## Mycobacterium tuberculosis Probable esterase LipO (lipO)

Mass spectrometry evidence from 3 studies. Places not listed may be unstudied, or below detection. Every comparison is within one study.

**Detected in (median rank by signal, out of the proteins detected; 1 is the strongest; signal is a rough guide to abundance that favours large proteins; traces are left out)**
* cultured cells  no. 1500 of 2600 (2 studies, 1300 to 1600)

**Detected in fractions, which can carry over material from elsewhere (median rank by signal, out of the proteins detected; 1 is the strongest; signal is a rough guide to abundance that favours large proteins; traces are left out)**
* cultured cells, inner membrane domain  no. 160 of 570 (1 study)

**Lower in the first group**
* acid stress pH 4.5 vs pH 6.5 — cell lysate of Mycobacterium tuberculosis clinical isolate S169 cultures — 1.6-fold (n=3)